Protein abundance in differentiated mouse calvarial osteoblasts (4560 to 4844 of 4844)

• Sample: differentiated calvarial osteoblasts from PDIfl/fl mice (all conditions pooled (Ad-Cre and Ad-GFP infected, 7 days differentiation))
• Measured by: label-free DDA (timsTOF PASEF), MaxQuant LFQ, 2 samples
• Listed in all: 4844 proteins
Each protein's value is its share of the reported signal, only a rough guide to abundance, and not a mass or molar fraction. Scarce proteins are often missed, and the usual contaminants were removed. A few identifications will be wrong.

• Ccnk Cyclin-K: 9.6 ppm
• Noc4l Nucleolar complex protein 4 homolog: 9.5 ppm
• Eed Polycomb protein EED: 9.5 ppm
• Crbn Protein cereblon: 9.5 ppm
• Pop4 Ribonuclease P protein subunit p29: 9.5 ppm
• Rdh12 Retinol dehydrogenase 12: 9.5 ppm
• Aifm2 Ferroptosis suppressor protein 1: 9.5 ppm
• Xpo6 Exportin-6: 9.5 ppm
• Trabd TraB domain-containing protein: 9.4 ppm
• Ccdc86 Coiled-coil domain-containing protein 86: 9.4 ppm
• Rxra Retinoic acid receptor RXR-alpha: 9.4 ppm
• Tmem129 E3 ubiquitin-protein ligase TM129: 9.4 ppm
• Cyp4f14 Leukotriene-B4 omega-hydroxylase 3: 9.3 ppm
• Eps8 Epidermal growth factor receptor kinase substrate 8: 9.3 ppm
• Cdc40 Pre-mRNA-processing factor 17: 9.3 ppm
• Smg8 Nonsense-mediated mRNA decay factor SMG8: 9.3 ppm
• Noc2l Nucleolar complex protein 2 homolog: 9.3 ppm
• Armcx1 Armadillo repeat-containing X-linked protein 1: 9.3 ppm
• Atxn3 Ataxin-3: 9.3 ppm
• Usp25 Ubiquitin carboxyl-terminal hydrolase 25: 9.3 ppm
• Sphk1 Sphingosine kinase 1: 9.2 ppm
• Dpep1 Dipeptidase 1: 9.2 ppm
• Chd2 Chromodomain-helicase-DNA-binding protein 2: 9.2 ppm
• Nsun6 tRNA (cytosine(72)-C(5))-methyltransferase NSUN6: 9.2 ppm
• Thumpd3 tRNA (guanine(6)-N(2))-methyltransferase THUMP3: 9.2 ppm
• Aars2 Alanine--tRNA ligase, mitochondrial: 9.2 ppm
• Zc3h14 Zinc finger CCCH domain-containing protein 14: 9.1 ppm
• Coa7 Cytochrome c oxidase assembly factor 7: 9.1 ppm
• Kif3c Kinesin-like protein KIF3C: 9.1 ppm
• Ggt7 Glutathione hydrolase 7: 9.1 ppm
• Wdfy2 WD repeat and FYVE domain-containing protein 2: 9.1 ppm
• Dph7 Diphthine methyltransferase: 9.1 ppm
• Zyg11b Protein zyg-11 homolog B: 9.1 ppm
• Tfrc Transferrin receptor protein 1: 9.1 ppm
• Rftn1 Raftlin: 9 ppm
• Anapc11 Anaphase-promoting complex subunit 11: 9 ppm
• Phip PH-interacting protein: 9 ppm
• Rab27b Ras-related protein Rab-27B: 9 ppm
• Wdr70 WD repeat-containing protein 70: 9 ppm
• Selenbp2/Selenbp1 Selenium-binding protein 2: 9 ppm
• Strbp Spermatid perinuclear RNA-binding protein: 9 ppm
• Ubap1 Ubiquitin-associated protein 1: 9 ppm
• Efemp1 EGF-containing fibulin-like extracellular matrix protein 1: 9 ppm
• Tmem260 Protein O-mannosyl-transferase TMEM260: 9 ppm
• Itga2 Integrin alpha-2: 8.9 ppm
• Coq6 Ubiquinone biosynthesis monooxygenase COQ6, mitochondrial: 8.9 ppm
• Zdhhc17 Palmitoyltransferase ZDHHC17: 8.9 ppm
• Erbb2 Receptor tyrosine-protein kinase erbB-2: 8.9 ppm
• Hax1 HCLS1-associated protein X-1: 8.9 ppm
• Ift70a1/Ift70b/Ift70a2 Intraflagellar transport protein 70A1: 8.8 ppm
• Rps6ka1 Ribosomal protein S6 kinase alpha-1: 8.8 ppm
• Nrbf2 Nuclear receptor-binding factor 2: 8.8 ppm
• Ube2e3/Ube2e2/Ube2e1 Ubiquitin-conjugating enzyme E2 E3: 8.8 ppm
• Rrp8 Ribosomal RNA-processing protein 8: 8.8 ppm
• Nsa2 Ribosome biogenesis protein NSA2 homolog: 8.8 ppm
• Evl Ena/VASP-like protein: 8.8 ppm
• Zdhhc5 Palmitoyltransferase ZDHHC5: 8.8 ppm
• F8a1 40-kDa huntingtin-associated protein: 8.8 ppm
• Pik3r1 Phosphatidylinositol 3-kinase regulatory subunit alpha: 8.8 ppm
• Mrpl33 Large ribosomal subunit protein bL33m: 8.8 ppm
• Sap30bp SAP30-binding protein: 8.8 ppm
• Pttg1ip Pituitary tumor-transforming gene 1 protein-interacting protein: 8.7 ppm
• Hsdl1 Inactive hydroxysteroid dehydrogenase-like protein 1: 8.7 ppm
• Kalrn Kalirin: 8.7 ppm
• Asah2 Neutral ceramidase: 8.7 ppm
• Parp12 Protein mono-ADP-ribosyltransferase PARP12: 8.7 ppm
• Lsm14b Protein LSM14 homolog B: 8.7 ppm
• Timm17a Mitochondrial import inner membrane translocase subunit Tim17-A: 8.7 ppm
• Akap10 A-kinase anchor protein 10, mitochondrial: 8.6 ppm
• Nubpl Iron-sulfur cluster transfer protein NUBPL: 8.6 ppm
• Urgcp Up-regulator of cell proliferation: 8.6 ppm
• Matn4 Matrilin-4: 8.6 ppm
• Aven Cell death regulator Aven: 8.6 ppm
• Ddx20 Probable ATP-dependent RNA helicase DDX20: 8.6 ppm
• Ift20 Intraflagellar transport protein 20 homolog: 8.6 ppm
• Arl15 ADP-ribosylation factor-like protein 15: 8.6 ppm
• Filip1l Filamin A-interacting protein 1-like: 8.5 ppm
• Phactr4 Phosphatase and actin regulator 4: 8.5 ppm
• Utp6 U3 small nucleolar RNA-associated protein 6 homolog: 8.5 ppm
• Dnttip2 Deoxynucleotidyltransferase terminal-interacting protein 2: 8.4 ppm
• Ift56 Intraflagellar transport protein 56: 8.4 ppm
• Trip13 Pachytene checkpoint protein 2 homolog: 8.4 ppm
• Ankrd52 Serine/threonine-protein phosphatase 6 regulatory ankyrin repeat subunit C: 8.4 ppm
• Pik3ca Phosphatidylinositol 4,5-bisphosphate 3-kinase catalytic subunit alpha isoform: 8.4 ppm
• Snx16 Sorting nexin-16: 8.4 ppm
• Slc25a46 Mitochondrial outer membrane protein SLC25A46: 8.3 ppm
• Ptrh1 Probable peptidyl-tRNA hydrolase: 8.3 ppm
• Nectin1 Nectin-1: 8.3 ppm
• Sfswap Splicing factor, suppressor of white-apricot homolog: 8.3 ppm
• Mpp7 MAGUK p55 subfamily member 7: 8.3 ppm
• Dhps Deoxyhypusine synthase: 8.3 ppm
• Acsf3 Malonate--CoA ligase ACSF3, mitochondrial: 8.3 ppm
• Mgat5 Alpha-1,6-mannosylglycoprotein 6-beta-N-acetylglucosaminyltransferase A: 8.3 ppm
• Adgrg6 Adhesion G-protein coupled receptor G6: 8.2 ppm
• Clca3a1 Calcium-activated chloride channel regulator 3A-1: 8.2 ppm
• Rprd2 Regulation of nuclear pre-mRNA domain-containing protein 2: 8.1 ppm
• Ndufaf1 Complex I intermediate-associated protein 30, mitochondrial: 8.1 ppm
• Entpd5 Ectonucleoside triphosphate diphosphohydrolase 5: 8.1 ppm
• Hmg20a High mobility group protein 20A: 8.1 ppm
• Cstf2t Cleavage stimulation factor subunit 2 tau variant: 8.1 ppm
• Nol11 Nucleolar protein 11: 8.1 ppm
• Leng8 Leukocyte receptor cluster member 8 homolog: 8.1 ppm
• Cpne8 Copine-8: 8.1 ppm
• Tars3 Threonine--tRNA ligase 2, cytoplasmic: 8.1 ppm
• Pam Peptidyl-glycine alpha-amidating monooxygenase: 8.1 ppm
• Wtap Pre-mRNA-splicing regulator WTAP: 8.1 ppm
• Lman2l VIP36-like protein: 8 ppm
• Sav1 Protein salvador homolog 1: 8 ppm
• Rhobtb3 Rho-related BTB domain-containing protein 3: 8 ppm
• Trmt1 tRNA (guanine(26)-N(2))-dimethyltransferase: 7.9 ppm
• Dph5 Diphthine methyl ester synthase: 7.9 ppm
• Hps6 BLOC-2 complex member HPS6: 7.9 ppm
• Sugp1 SURP and G-patch domain-containing protein 1: 7.9 ppm
• Slc25a42 Mitochondrial coenzyme A transporter SLC25A42: 7.9 ppm
• Fgd3 FYVE, RhoGEF and PH domain-containing protein 3: 7.8 ppm
• Avl9 Late secretory pathway protein AVL9 homolog: 7.8 ppm
• Pik3r2 Phosphatidylinositol 3-kinase regulatory subunit beta: 7.8 ppm
• Limd1 LIM domain-containing protein 1: 7.8 ppm
• Dock6 Dedicator of cytokinesis protein 6: 7.7 ppm
• Utp14a U3 small nucleolar RNA-associated protein 14 homolog A: 7.7 ppm
• Rgs10 Regulator of G-protein signaling 10: 7.7 ppm
• Ift74 Intraflagellar transport protein 74 homolog: 7.7 ppm
• Dhrs13 Dehydrogenase/reductase SDR family member 13: 7.7 ppm
• Cdk6 Cyclin-dependent kinase 6: 7.7 ppm
• Pals2 Protein PALS2: 7.7 ppm
• Gda Guanine deaminase: 7.7 ppm
• Arl5a/Arl5b/Arl5c ADP-ribosylation factor-like protein 5A: 7.7 ppm
• Ldhd Probable D-lactate dehydrogenase, mitochondrial: 7.6 ppm
• Abl1 Tyrosine-protein kinase ABL1: 7.6 ppm
• Ptgfrn Prostaglandin F2 receptor negative regulator: 7.6 ppm
• Ube3b Ubiquitin-protein ligase E3B: 7.6 ppm
• Brat1 Integrator complex assembly factor BRAT1: 7.6 ppm
• Tsen34 tRNA-splicing endonuclease subunit Sen34: 7.6 ppm
• Hps3 BLOC-2 complex member HPS3: 7.5 ppm
• Mtmr3 Phosphatidylinositol-3,5-bisphosphate 3-phosphatase MTMR3: 7.5 ppm
• Arl6ip4 ADP-ribosylation factor-like protein 6-interacting protein 4: 7.5 ppm
• Gdap2 Ganglioside-induced differentiation-associated protein 2: 7.5 ppm
• Smg9 Nonsense-mediated mRNA decay factor SMG9: 7.5 ppm
• Atpaf2 ATP synthase mitochondrial F1 complex assembly factor 2: 7.4 ppm
• Specc1 Cytospin-B: 7.4 ppm
• Ints10 Integrator complex subunit 10: 7.4 ppm
• Map3k7 Mitogen-activated protein kinase kinase kinase 7: 7.4 ppm
• Elmod2 ELMO domain-containing protein 2: 7.4 ppm
• Gnpat Dihydroxyacetone phosphate acyltransferase: 7.4 ppm
• Daglb Diacylglycerol lipase-beta: 7.4 ppm
• Mkln1 Muskelin: 7.3 ppm
• Ak4 Adenylate kinase 4, mitochondrial: 7.3 ppm
• Pomt1 Protein O-mannosyl-transferase 1: 7.3 ppm
• Pptc7 Protein phosphatase PTC7 homolog: 7.3 ppm
• Ift81 Intraflagellar transport protein 81 homolog: 7.3 ppm
• Prim2 DNA primase large subunit: 7.3 ppm
• Atp11b Phospholipid-transporting ATPase IF: 7.3 ppm
• Grb14 Growth factor receptor-bound protein 14: 7.2 ppm
• Iqcb1 IQ calmodulin-binding motif-containing protein 1: 7.2 ppm
• Nipbl Nipped-B-like protein: 7.2 ppm
• Rmdn2 Regulator of microtubule dynamics protein 2: 7.1 ppm
• Trmt11 tRNA (guanine(10)-N(2))-methyltransferase TRMT11: 7.1 ppm
• Cemip2 Cell surface hyaluronidase: 7.1 ppm
• Fgfr1op2 FGFR1 oncogene partner 2 homolog: 7.1 ppm
• Ngdn Neuroguidin: 7.1 ppm
• Efs Embryonal Fyn-associated substrate: 7.1 ppm
• Eppk1 Epiplakin: 7.1 ppm
• Dis3l DIS3-like exonuclease 1: 7 ppm
• Fnbp4 Formin-binding protein 4: 7 ppm
• Ralgapb Ral GTPase-activating protein subunit beta: 7 ppm
• Pwp2 Periodic tryptophan protein 2 homolog: 6.9 ppm
• Arhgap6 Rho GTPase-activating protein 6: 6.9 ppm
• Hltf Helicase-like transcription factor: 6.9 ppm
• Letmd1 LETM1 domain-containing protein 1: 6.9 ppm
• B3galnt1 UDP-GalNAc:beta-1,3-N-acetylgalactosaminyltransferase 1: 6.9 ppm
• Ank2 Ankyrin-2: 6.9 ppm
• Arrb1 Beta-arrestin-1: 6.8 ppm
• Znf598 E3 ubiquitin-protein ligase ZNF598: 6.8 ppm
• Ptbp2 Polypyrimidine tract-binding protein 2: 6.8 ppm
• Rlig1 RNA ligase 1: 6.7 ppm
• Gk Glycerol kinase: 6.7 ppm
• Maco1 Macoilin: 6.7 ppm
• Fas Tumor necrosis factor receptor superfamily member 6: 6.7 ppm
• Pus1 Pseudouridylate synthase 1 homolog: 6.7 ppm
• Nol6 Nucleolar protein 6: 6.7 ppm
• Tmem177 Transmembrane protein 177: 6.7 ppm
• Mapk7 Mitogen-activated protein kinase 7: 6.6 ppm
• Hps5 BLOC-2 complex member HPS5: 6.6 ppm
• Aar2 Protein AAR2 homolog: 6.6 ppm
• Camsap1 Calmodulin-regulated spectrin-associated protein 1: 6.6 ppm
• Cyp1b1 Cytochrome P450 1B1: 6.6 ppm
• Cfap410 Cilia- and flagella-associated protein 410: 6.6 ppm
• Dse Dermatan-sulfate epimerase: 6.6 ppm
• Vps8 Vacuolar protein sorting-associated protein 8 homolog: 6.5 ppm
• Bod1l Biorientation of chromosomes in cell division protein 1-like 1: 6.5 ppm
• Rrp1b Ribosomal RNA processing protein 1 homolog B: 6.5 ppm
• Sbno1 Protein strawberry notch homolog 1: 6.5 ppm
• Nbea Neurobeachin: 6.4 ppm
• Asap2 Arf-GAP with SH3 domain, ANK repeat and PH domain-containing protein 2: 6.4 ppm
• Ccdc186 Coiled-coil domain-containing protein 186: 6.4 ppm
• Dpy19l3 Protein C-mannosyl-transferase DPY19L3: 6.4 ppm
• Trappc10 Trafficking protein particle complex subunit 10: 6.3 ppm
• Lyn Tyrosine-protein kinase Lyn: 6.3 ppm
• Pank3/Pank1 Pantothenate kinase 3: 6.3 ppm
• Dcun1d5 DCN1-like protein 5: 6.3 ppm
• Ago3 Protein argonaute-3: 6.3 ppm
• Tanc1 Protein TANC1: 6.2 ppm
• Etv6 Transcription factor ETV6: 6.2 ppm
• Rprd1a Regulation of nuclear pre-mRNA domain-containing protein 1A: 6.2 ppm
• Eif2ak3 Eukaryotic translation initiation factor 2-alpha kinase 3: 6.2 ppm
• Ferry3 FERRY endosomal RAB5 effector complex subunit 3: 6.2 ppm
• Pigq Phosphatidylinositol N-acetylglucosaminyltransferase subunit Q: 6.1 ppm
• Synj1 Synaptojanin-1: 6.1 ppm
• Tmbim1 Protein lifeguard 3: 6.1 ppm
• Riok2 Serine/threonine-protein kinase RIO2: 6 ppm
• Arhgef5 Rho guanine nucleotide exchange factor 5: 6 ppm
• Setd1a Histone-lysine N-methyltransferase SETD1A: 6 ppm
• Tyw1 S-adenosyl-L-methionine-dependent tRNA 4-demethylwyosine synthase TYW1: 6 ppm
• Ubr7 Putative E3 ubiquitin-protein ligase UBR7: 6 ppm
• Med24 Mediator of RNA polymerase II transcription subunit 24: 6 ppm
• Myorg Myogenesis-regulating glycosidase: 6 ppm
• Dicer1 Endoribonuclease Dicer: 5.9 ppm
• Srgap1/Srgap3 SLIT-ROBO Rho GTPase-activating protein 1: 5.9 ppm
• Robo2/Robo1 Roundabout homolog 2: 5.9 ppm
• Dipk2a Divergent protein kinase domain 2A: 5.9 ppm
• Nfkbib NF-kappa-B inhibitor beta: 5.9 ppm
• Pyroxd1 Pyridine nucleotide-disulfide oxidoreductase domain-containing protein 1: 5.9 ppm
• Wdr81 WD repeat-containing protein 81: 5.8 ppm
• Ppwd1 Peptidylprolyl isomerase domain and WD repeat-containing protein 1: 5.8 ppm
• Ap4e1 AP-4 complex subunit epsilon-1: 5.8 ppm
• Ints9 Integrator complex subunit 9: 5.8 ppm
• Ube2j2 Ubiquitin-conjugating enzyme E2 J2: 5.7 ppm
• Nckipsd NCK-interacting protein with SH3 domain: 5.7 ppm
• Ppil4 Peptidyl-prolyl cis-trans isomerase-like 4: 5.7 ppm
• Zfand2b AN1-type zinc finger protein 2B: 5.7 ppm
• Pdzd8 PDZ domain-containing protein 8: 5.7 ppm
• Daam1 Disheveled-associated activator of morphogenesis 1: 5.7 ppm
• Pex13 Peroxisomal membrane protein PEX13: 5.7 ppm
• Ric1 Guanine nucleotide exchange factor subunit RIC1: 5.7 ppm
• Tp53bp2 Apoptosis-stimulating of p53 protein 2: 5.6 ppm
• Galnt4 Polypeptide N-acetylgalactosaminyltransferase 4: 5.6 ppm
• Wwox WW domain-containing oxidoreductase: 5.6 ppm
• Sh3bp4 SH3 domain-binding protein 4: 5.5 ppm
• Helz Probable helicase with zinc finger domain: 5.5 ppm
• Ap5b1 AP-5 complex subunit beta-1: 5.5 ppm
• Tax1bp1 Tax1-binding protein 1 homolog: 5.5 ppm
• Pdk1 [Pyruvate dehydrogenase (acetyl-transferring)] kinase isozyme 1, mitochondrial: 5.5 ppm
• Cyth3 Cytohesin-3: 5.4 ppm
• Antkmt Adenine nucleotide translocase lysine N-methyltransferase: 5.4 ppm
• Gpc1 Glypican-1: 5.4 ppm
• Srek1 Splicing regulatory glutamine/lysine-rich protein 1: 5.4 ppm
• Rgs12 Regulator of G-protein signaling 12: 5.4 ppm
• Zfyve21 Zinc finger FYVE domain-containing protein 21: 5.4 ppm
• Krit1 Krev interaction trapped protein 1: 5.3 ppm
• Clp1 Polyribonucleotide 5'-hydroxyl-kinase Clp1: 5.3 ppm
• Atxn1 Ataxin-1: 5.3 ppm
• Eif2ak4 eIF-2-alpha kinase GCN2: 5.3 ppm
• Lats1 Serine/threonine-protein kinase LATS1: 5.3 ppm
• Ttpal Alpha-tocopherol transfer protein-like: 5.2 ppm
• Enpep Glutamyl aminopeptidase: 5.2 ppm
• Smarca1 SWI/SNF-related matrix-associated actin-dependent regulator of chromatin subfamily A member 1: 5.2 ppm
• Lrrc14 Leucine-rich repeat-containing protein 14: 5.1 ppm
• Tfdp1 Transcription factor Dp-1: 5.1 ppm
• Rce1 CAAX prenyl protease 2: 5.1 ppm
• Zeb2 Zinc finger E-box-binding homeobox 2: 5 ppm
• Ehhadh Peroxisomal bifunctional enzyme: 5 ppm
• Polr1b DNA-directed RNA polymerase I subunit RPA2: 5 ppm
• Slc7a6os Probable RNA polymerase II nuclear localization protein SLC7A6OS: 5 ppm
• Champ1 Chromosome alignment-maintaining phosphoprotein 1: 4.8 ppm
• Snx30 Sorting nexin-30: 4.8 ppm
• Sacs Sacsin: 4.8 ppm
• Patl1 Protein PAT1 homolog 1: 4.7 ppm
• Calhm2 Calcium homeostasis modulator protein 2: 4.7 ppm
• Ptprg Receptor-type tyrosine-protein phosphatase gamma: 4.7 ppm
• Ano8 Anoctamin-8: 4.7 ppm
• Dgcr8 Microprocessor complex subunit DGCR8: 4.7 ppm
• Xylt2 Xylosyltransferase 2: 4.7 ppm
• Ehmt2 Histone-lysine N-methyltransferase EHMT2: 4.6 ppm
• Phc3/Phc2 Polyhomeotic-like protein 3: 4.4 ppm
• Hdac7 Histone deacetylase 7: 4.4 ppm
• Polr3c DNA-directed RNA polymerase III subunit RPC3: 4.4 ppm
• Ehmt1 Histone-lysine N-methyltransferase EHMT1: 4.4 ppm
• Taok2 Serine/threonine-protein kinase TAO2: 4.3 ppm
• Lpin1 Phosphatidate phosphatase LPIN1: 4.3 ppm
• Gnptg N-acetylglucosamine-1-phosphotransferase subunit gamma: 4.2 ppm
• Zmym4 Zinc finger MYM-type protein 4: 3.9 ppm
• Evc2 Limbin: 3.8 ppm
• Gmcl1 Germ cell-less protein-like 1: 3.4 ppm
• Ift172 Intraflagellar transport protein 172 homolog: 3.2 ppm
• Nynrin Protein NYNRIN: 2.8 ppm